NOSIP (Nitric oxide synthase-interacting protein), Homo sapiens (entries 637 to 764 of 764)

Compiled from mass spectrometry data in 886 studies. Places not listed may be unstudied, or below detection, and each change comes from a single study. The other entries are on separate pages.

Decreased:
  day 11 of differentiation vs day 0 iPSCs [human Ff-I01 iPSCs differentiated into hepatocyte-like cells in 2D culture]: 2.2-fold (n=3)
  day 13 of differentiation vs day 0 iPSCs [human Ff-I01 iPSCs differentiated into hepatocyte-like cells in 2D culture]: 2.8-fold (n=3)
  day 17 of differentiation vs day 0 iPSCs [human Ff-I01 iPSCs differentiated into hepatocyte-like cells in 2D culture]: 3.5-fold (n=2)
  day 21 of differentiation vs day 0 iPSCs [human Ff-I01 iPSCs differentiated into hepatocyte-like cells in 2D culture]: 3.5-fold (n=3)
  PMA vs untreated, in SNORD127-inactivated cells [human K562 cells with SNORD127 gene inactivated]: 1.7-fold (n=3)
  PMA vs untreated, in SNORD91A-inactivated cells [human K562 cells with SNORD91A gene inactivated]: 1.6-fold (n=4)
  heat shock (0 h recovery) vs mock shock [NP-40-soluble proteins of human K562 cells]: 1.7-fold (n=3)
  heat shock (1 h recovery) vs mock shock [NP-40-soluble proteins of human K562 cells]: 1.5-fold (n=3)
  heat shock (2 h recovery) vs mock shock [NP-40-soluble proteins of human K562 cells]: 1.4-fold (n=3)
  heat shock (3 h recovery) vs mock shock [NP-40-soluble proteins of human K562 cells]: 1.4-fold (n=3)
  ATP6V1E1 knockdown vs non-targeting control [lysosomes isolated by Lyso-IP from human K562 CRISPRi cells (total lysosomal extract)]: 1.6-fold (n=3)
  differentiation day 2 (48 h) vs proliferating myoblasts (day -1) [immortalized human KM155C25 skeletal muscle satellite cells]: 1.4-fold (n=3)
  differentiation day 3 (72 h) vs proliferating myoblasts (day -1) [immortalized human KM155C25 skeletal muscle satellite cells]: 1.6-fold (n=3)
  differentiation day 4 (96 h) vs proliferating myoblasts (day -1) [immortalized human KM155C25 skeletal muscle satellite cells]: 1.7-fold (n=3)
  compound T (48 h) vs DMSO [human LNCaP cells]: 2-fold (n=3)
  day 15 of differentiation vs day 0, wild type [human LUHMES cells differentiated towards neurons in culture]: 2.3-fold (n=3)
  co-culture with neural progenitor cells vs spheroids alone [human MCF-7 breast cancer cells FACS-sorted from 3D spheroids]: 1.5-fold (n=4)
  tamoxifen-resistant (TAMR) vs parental, both serum-starved and unstimulated [human MCF7 breast cancer cells]: 1.5-fold (n=3)
  CD44 siRNA knockdown vs control [human MDA-MB-231 breast cancer cells]: 1.5-fold (n=3)
  palbociclib (7 days) vs DMSO, in serum-containing medium [human MDA-MB-231 breast cancer cells]: 2.4-fold (n=2)
  palbociclib (7 days) vs DMSO, serum-free medium for the last 24 h [human MDA-MB-231 breast cancer cells]: 2.2-fold (n=3)
  Melbourne Medium vs conventional DMEM, both in 2D culture [human MDA-MB-231 breast cancer cells]: 1.5-fold (n=4)
  radioresistant vs parental (radiosensitive) [human MDA-MB-231 triple-negative breast cancer cells]: 2.7-fold (n=3)
  JPH203 vs untreated [human MIA PaCa-2 pancreatic cancer cells]: 1.5-fold (n=3)
  E14 (1 µM, 18 h) vs DMSO [human MM.1S multiple myeloma cells]: 1.6-fold (n=4)
  100 nM crenolanib vs DMSO control [human MOLM-14 acute myeloid leukemia cells]: 1.4-fold (n=3)
  radioresistant OE33R vs parental radiosensitive OE33P [human OE33 oesophageal adenocarcinoma cells]: 1.6-fold (n=4)
  wheldone (1 µM, 24 h) vs DMSO [human OV81.2 ovarian cancer cells]: 1.7-fold (n=3)
  vvDD-IL2 vaccinia virus infection vs mock [human PANC-1 pancreatic carcinoma cells]: 1.4-fold (n=4)
  RMC-7977 (168 h) vs DMSO [human PANC-1 pancreatic cancer cells]: 1.7-fold (n=3)
  5 uM brequinar (24 h) vs DMSO [human PaTu-8988T pancreatic cancer cells]: 1.5-fold (n=3)
  compound T (48 h) vs DMSO [human PC3 cells]: 1.7-fold (n=3)
  hypoxia (1% O2, 24 h) vs normoxia (20% O2, 24 h) [primary proximal tubular epithelial cells cultured from human kidney]: 1.4-fold (n=3)
  day 3 vs day 0 of neuronal induction, 2D culture [human ReNcell neural stem cells differentiated into neurons]: 1.8-fold (n=2)
  day 8 vs day 0 of neuronal induction, 2D culture [human ReNcell neural stem cells differentiated into neurons]: 2.3-fold (n=2)
  day 18 vs day 0 of neuronal induction, 2D culture [human ReNcell neural stem cells differentiated into neurons]: 2.6-fold (n=2)
  day 3 vs day 0 of neuronal induction, 3D culture [human ReNcell neural stem cells differentiated into neurons]: 1.7-fold (n=2)
  day 8 vs day 0 of neuronal induction, 3D culture [human ReNcell neural stem cells differentiated into neurons]: 1.6-fold (n=2)
  KSFM vs MEM culture medium in RWPE-1 cells [human RWPE-1 benign prostate epithelial cells]: 1.5-fold (n=3)
  retinoic acid (7 days) vs vehicle [human SH-SY5Y neuroblastoma cells]: 1.6-fold (n=3)
  differentiated vs undifferentiated, wild type [human SH-SY5Y neuroblastoma cells]: 1.5-fold (n=3)
  retinoic acid in 10% FBS for 6 days vs undifferentiated [human SH-SY5Y neuroblastoma cells]: 1.7-fold (n=3)
  differentiation for 10 days vs undifferentiated, wild type [human SH-SY5Y neuroblastoma cells]: 2.4-fold (n=3)
  FB23-2 (8 µM, 24 h) vs DMSO [patient-derived SU-DIPGXIII diffuse midline glioma cells]: 2-fold (n=3)
  hypoxia vs normoxia, both at pH 7.4 [human SW1222 colorectal cancer cells]: 2-fold (n=3)
  hypoxia vs normoxia, both at pH 6.4 [human SW1222 colorectal cancer cells]: 2.3-fold (n=3)
  acidic pH 6.4 vs pH 7.4, both in hypoxia [human SW1222 colorectal cancer cells]: 1.7-fold (n=3)
  SW620 vs SW480 cells [human SW620 colorectal adenocarcinoma cells vs human SW480 colorectal adenocarcinoma cells]: 2.1-fold (n=3)
  chronic vs acute stimulation at day 6 [in vitro stimulated primary human T cells]: 2.4-fold (n=3)
  chronic vs acute stimulation at day 8 [in vitro stimulated primary human T cells]: 3.2-fold (n=3)
  Semliki Forest virus infection vs mock [human THP-1 cells]: 2.1-fold (n=4)
  MVA infection (12 h) vs mock-infected (12 h) [PMA-differentiated human THP-1 macrophages]: 1.7-fold (n=2)
  MVA infection with cytosine arabinoside (12 h) vs mock-infected (12 h) [PMA-differentiated human THP-1 macrophages]: 1.7-fold (n=2)
  heat-inactivated MVA (12 h) vs mock-infected (12 h) [PMA-differentiated human THP-1 macrophages]: 1.3-fold (n=2)
  PMA-differentiated M0 macrophages vs undifferentiated THP-1 monocytes [PMA-differentiated human THP-1 macrophages vs human THP-1 cells]: 1.8-fold (n=3)
  etoposide-resistant WERI-ETOR vs parental WERI-RB1 [human WERI-RB1 retinoblastoma cells]: 2.3-fold (n=5)

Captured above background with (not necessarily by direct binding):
  TurboID-PARP7 pull-down vs parental cells without TurboID [streptavidin pull-downs of biotinylated proteins from human HAP1 cells]: quantified only in TurboID-PARP7 (n=3)
  SRBD1-HA pull-down vs parental cells without HA tag [anti-HA pull-downs from formaldehyde-crosslinked human HAP1 cells]: 2.4-fold (n=4)
  RBM42-APEX2 pull-down vs parental control without APEX2, untreated [streptavidin pull-downs of biotinylated nuclear proteins from human HCT116 cells]: quantified only in RBM42-APEX2 untreated (n=3)
  RBM42-APEX2 pull-down vs parental control without APEX2, both etoposide-treated [streptavidin pull-downs of biotinylated nuclear proteins from human HCT116 cells]: quantified only in RBM42-APEX2 etoposide (n=3)
  RPN11-biotin pull-down vs untagged wild-type control, not crosslinked [streptavidin pull-downs from human HCT116 cells]: 2-fold (n=2)
  full-length RNPS1-TurboID vs NLS-TurboID control [streptavidin pull-downs of biotinylated proteins from human HEK293 Flp-In T-REx cells expressing FLAG-TurboID constructs]: 2.9-fold (n=4)
  TurboID-TTC5 pull-down vs untagged cells, both DMSO [streptavidin pull-downs of biotinylated proteins from human Flp-In T-REx HEK293 cells]: 2.1-fold (n=2)
  EHMT2-BirA*Flag pull-down vs BirA*Flag alone [streptavidin pull-downs from human HEK293 cells]: 12-fold (n=3)
  ZBTB11-GFP pull-down vs GFP alone [anti-GFP chromatin pull-downs from human HEK293T cells with doxycycline-induced GFP-tagged protein]: quantified only in ZBTB11-GFP (n=2)
  ZBTB7A-GFP pull-down vs GFP alone [anti-GFP chromatin pull-downs from human HEK293T cells with doxycycline-induced GFP-tagged protein]: quantified only in ZBTB7A-GFP (n=2)
  APEX2-lamin A fusion vs free APEX2 [streptavidin pull-downs of biotinylated proteins from live human HEK293T cells expressing APEX2 constructs]: 2.4-fold (n=4)
  NUDT5 Y74F-3xFlag pull-down vs untagged control pull-down [anti-FLAG pull-downs from human HEK293T cells]: 2.5-fold (n=3, technical repeats)
  MYB ChIP vs IgG ChIP, both DMSO-treated [ChIP pull-downs of crosslinked chromatin from human Jurkat cells]: quantified only in DMSO MYB (n=4)
  ARNTL pull-down vs IgG, cells in FBS [RIME pull-downs from human LNCaP prostate cancer cells]: quantified only in ARNTL FBS (n=4)
  ARNTL pull-down vs IgG, cells treated with enzalutamide for 48 h [RIME pull-downs from human LNCaP prostate cancer cells]: quantified only in ARNTL enzalutamide (n=4)
  ERα BAR vs no-primary-antibody control [BAR pull-downs from human MCF7 cells]: quantified only in ERα BAR (n=3)
  TRIM24 pull-down vs IgG [RIME pull-downs from human MCF-7 cells]: quantified only in MCF-7 TRIM24 (n=4)
  ERα pull-down vs IgG, both DMSO-treated [RIME pull-downs from human MCF-7 cells]: quantified only in ER DMSO (n=4)
  ERα pull-down vs IgG, both dTRIM24-treated [RIME pull-downs from human MCF-7 cells]: quantified only in ER dTRIM24 (n=4)
  anti-ER pull-down vs rabbit IgG, both DMSO-treated [RIME pull-downs from human MCF7 cells]: 5.5-fold (n=4)
  IFNAR2-TurboID vs Lyn11-GFP-TurboID, no IFN-α2 [streptavidin pull-downs of biotinylated proteins from human MRC-5/hTERT lung fibroblasts expressing TurboID fusions]: quantified only in IFNAR2 0 min (n=3)
  IFNAR2-TurboID vs Lyn11-GFP-TurboID, both with IFN-α2 for 60 min [streptavidin pull-downs of biotinylated proteins from human MRC-5/hTERT lung fibroblasts expressing TurboID fusions]: quantified only in IFNAR2 60 min (n=3)
  673A-Ald probe pull-down vs DMSO no-probe control [streptavidin pull-downs from human cells with doxycycline-induced NRAS Q61R expression after 14 days of senescence induction]: quantified only in 673A-Ald probe (n=4)
  673A-MA probe pull-down vs DMSO no-probe control [streptavidin pull-downs from human cells with doxycycline-induced NRAS Q61R expression after 14 days of senescence induction]: quantified only in 673A-MA probe (n=4)
  anti-PCGF6 pull-down vs rabbit IgG, DMSO-treated cells [RIME pull-downs from human OCI-Ly7 lymphoma cells]: quantified only in PCGF6 DMSO (n=4)
  TurboID-PML wild type vs TurboID alone [streptavidin pull-downs from human U2OS cell lines stably expressing TurboID constructs]: 18-fold (n=3)
  TurboID-PML 3MAS mutant vs TurboID alone [streptavidin pull-downs from human U2OS cell lines stably expressing TurboID constructs]: 13-fold (n=3)
  TurboID-PML wild type vs TurboID alone, both with arsenic trioxide [streptavidin pull-downs from human U2OS cell lines stably expressing TurboID constructs]: quantified only in PML WT ATO (n=3)
  G3BP1-APEX vs NES-APEX pull-down, both with DMSO and arsenate stress [streptavidin pull-downs of APEX-biotinylated proteins from tetracycline-induced human U2OS cells under sodium arsenate stress]: 2.7-fold (n=3)
  G3BP1-APEX vs NES-APEX pull-down, both with QUMA-1 and arsenate stress [streptavidin pull-downs of APEX-biotinylated proteins from tetracycline-induced human U2OS cells under sodium arsenate stress]: 2.2-fold (n=4)
  TRF2 ChIP vs IgG ChIP [anti-telomere-factor ChIP pull-downs of crosslinked chromatin from human U2OS cells]: quantified only in TRF2 ChIP (n=4)
  TRF2 ChIP vs IgG ChIP [anti-TRF2 ChIP from crosslinked human U2OS cells vs anti-IgG ChIP from crosslinked human U2OS cells]: 3-fold (n=4)
  TurboID-TAp53β pull-down vs TurboID alone [streptavidin pull-downs from human U2OS Flp-In T-REx cells expressing TurboID fusions, induced with tetracycline for 24 h]: 3.8-fold (n=3)
  TurboID-Δ133p53α pull-down vs TurboID alone [streptavidin pull-downs from human U2OS Flp-In T-REx cells expressing TurboID fusions, induced with tetracycline for 24 h]: 3.2-fold (n=3)
  TurboID-Δ40p53α pull-down vs TurboID alone [streptavidin pull-downs from human U2OS Flp-In T-REx cells expressing TurboID fusions, induced with tetracycline for 24 h]: 5.3-fold (n=3)

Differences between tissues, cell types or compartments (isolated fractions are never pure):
  MAIT cells vs non-MAIT CD3+ T cells [FACS-sorted T cell populations from peripheral blood of healthy adult volunteers]: 2.6-fold lower (n=3)
  CD8+ T cells vs B cells [Homo sapiens]: 2.3-fold higher (n=4)
  fibroblasts vs iPSCs [Homo sapiens]: 1.7-fold lower (n=3)
  foreskin fibroblasts vs H9 embryonic stem cells [Homo sapiens]: 1.3-fold lower (n=3)
  foreskin fibroblasts vs HS980 embryonic stem cells [Homo sapiens]: 1.6-fold lower (n=3)
  nuclear vs cytoplasmic fraction, mock-infected [Homo sapiens foreskin fibroblasts]: 1.6-fold higher (n=3)
  HCT116 vs HCT15 cells, both with BSA vehicle [Homo sapiens]: 2-fold higher (n=6)
  nuclear fraction vs cytoplasmic fraction [Homo sapiens HEK293F cells]: 7.6-fold higher (n=4)
  microsomes vs cell lysate [human HEK293T cells expressing cleavable epitope-tagged SEC61b]: 1.6-fold lower (n=3)
  KURAMOCHI vs OVSAHO cells [Homo sapiens]: 1.8-fold lower (n=6)
  KURAMOCHI vs NIHOVCAR3 cells [Homo sapiens]: 1.6-fold lower (n=6)
  KURAMOCHI vs CAOV3 cells [Homo sapiens]: 3-fold lower (n=6)
  CD44-negative GLAST-negative oligodendrocyte-like cells vs CD44-positive GLAST-positive astrocyte-like cells [sorted cells of the IDH1-mutant astrocytoma-derived line LGG275 after growth factor withdrawal]: 2.2-fold higher (n=3)
  liver sinusoidal endothelial cells vs hepatocytes [Homo sapiens]: 2.9-fold higher (n=3)
  PC3 vs 22RV1 cells, both vehicle controls in full medium [Homo sapiens]: 1.9-fold higher (n=2)
  regulatory T cells vs conventional CD4+ T cells [Homo sapiens]: 2.1-fold lower (n=3)

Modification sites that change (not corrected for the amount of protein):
  K289 acetylation (Q9Y314): MS-275 (3 µM, 6 h) vs untreated [human HAP1 cells]: 1.4-fold lower (n=3)
  K289 acetylation (Q9Y314): MS-275 (3 µM, 24 h) vs untreated [human HAP1 cells]: 1.4-fold lower (n=3)
  S107 phosphorylation (Q9Y314): lapatinib (24 h) vs DMSO [human OE19 oesophageal adenocarcinoma cells]: 2-fold lower (n=3)
  S107 phosphorylation (Q9Y314): brigatinib (2.5 µM, 24 h) vs untreated [human OVCAR-8 ovarian cancer cells]: 8.9-fold lower (n=3)
  S107 phosphorylation (Q9Y314): vvDD-IL2 vaccinia virus infection vs mock [human PANC-1 pancreatic carcinoma cells]: 1.3-fold lower (n=4)
  S107 phosphorylation (Q9Y314): USP7 inhibitor (4 h) vs untreated [human retinal pigment epithelial cells]: 1.3-fold higher (n=2)
  S107 phosphorylation (Q9Y314): okadaic acid vs untreated [human retinal pigment epithelial cells]: 1.4-fold higher (n=3)
  S107 phosphorylation (Q9Y314): DYRK1A(WT)-SFB overexpression vs parental [human RPE-1 retinal pigment epithelial cells]: 1.9-fold lower (n=4)
  S107 phosphorylation (Q9Y314): kinase-dead DYRK1A(K188R)-SFB vs wild-type DYRK1A-SFB overexpression [human RPE-1 retinal pigment epithelial cells]: 1.3-fold higher (n=4)
  S135 phosphorylation (Q9Y314): Salmonella infection (30 min) vs uninfected [human HCT116 cells]: 1.5-fold higher (n=3)
  S138 phosphorylation (Q9Y314): vvDD-IL2 vaccinia virus infection vs mock [human PANC-1 pancreatic carcinoma cells]: 1.5-fold higher (n=4)
  S138 phosphorylation (Q9Y314): DYRK1A(WT)-SFB overexpression vs parental [human RPE-1 retinal pigment epithelial cells]: 1.4-fold lower (n=4)
  S138 phosphorylation (Q9Y314): kinase-dead DYRK1A(K188R)-SFB vs wild-type DYRK1A-SFB overexpression [human RPE-1 retinal pigment epithelial cells]: 1.5-fold higher (n=4)
  S36 phosphorylation (Q9Y314): 30 min anti-IgM stimulation vs unstimulated, both with DMSO solvent [human BL-2 Burkitt lymphoma cells]: 3-fold higher (n=2)
  S36 phosphorylation (Q9Y314): 10% serum (10 min) vs untreated [human BT-474 cells]: 9.3-fold higher (n=4)
  S36 phosphorylation (Q9Y314): 10% serum (10 min) vs untreated [human cardiac myocytes (HCM) in culture]: 8.9-fold higher (n=4)
  S36 phosphorylation (Q9Y314): 10% serum (10 min) vs untreated [human DLD-1 cells]: 11-fold higher (n=4)
  S36 phosphorylation (Q9Y314): 10% serum (10 min) vs untreated [human HaCaT cells]: 6.3-fold higher (n=4)
  S36 phosphorylation (Q9Y314): okadaic acid vs untreated [human retinal pigment epithelial cells]: 2.3-fold higher (n=3)
  T168 phosphorylation (Q9Y314): 30 min anti-IgM stimulation vs unstimulated, both with DMSO solvent [human BL-2 Burkitt lymphoma cells]: 3.9-fold lower (n=2)
  T168 phosphorylation (Q9Y314): vvDD-IL2 vaccinia virus infection vs mock [human PANC-1 pancreatic carcinoma cells]: 3.2-fold lower (n=4)